Title: YWHAH – 14-3-3 domain-containing protein, Felis catus

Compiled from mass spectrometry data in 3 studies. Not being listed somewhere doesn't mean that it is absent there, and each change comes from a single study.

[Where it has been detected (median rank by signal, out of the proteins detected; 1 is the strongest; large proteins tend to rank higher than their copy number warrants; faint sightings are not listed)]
* brain: no. 160 of 1300 (1 study)
* heart: no. 280 of 530 (1 study)
* renal medulla: no. 1500 of 2400 (1 study)
* renal cortex: no. 1700 of 2600 (1 study)